Bordetella pertussis BP1220 (Phytoene synthase)

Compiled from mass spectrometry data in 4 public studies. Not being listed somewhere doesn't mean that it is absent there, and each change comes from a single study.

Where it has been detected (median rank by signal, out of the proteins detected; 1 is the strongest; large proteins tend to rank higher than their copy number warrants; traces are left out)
- cultured cells [no. 960 of 1500 (3 studies, 900 to 960)]

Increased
- Bordetella pertussis Tohama I cultured in Steiner-Scholte medium | hfq deletion vs wild type, both in iron-depleted medium | 3.2× (n=4)
- Bordetella pertussis Tohama I cultured in Steiner-Scholte medium | iron-depleted vs iron-replete medium, hfq mutant | 3.4× (n=4)